**Toxoplasma gondii TGGT1_227600 ribosomal protein RPL34**

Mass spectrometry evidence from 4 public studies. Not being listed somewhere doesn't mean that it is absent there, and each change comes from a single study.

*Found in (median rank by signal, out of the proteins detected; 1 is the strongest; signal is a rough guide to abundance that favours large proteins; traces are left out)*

* tachyzoites	#410 of 4400 (3 studies, 260 to 870)
* cultured cells	#430 of 2600 (1 study)

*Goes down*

* iron depletion (deferoxamine) vs control, in Toxoplasma gondii GT1 tachyzoites purified from infected human foreskin fibroblast cultures: 1.5× (n=3)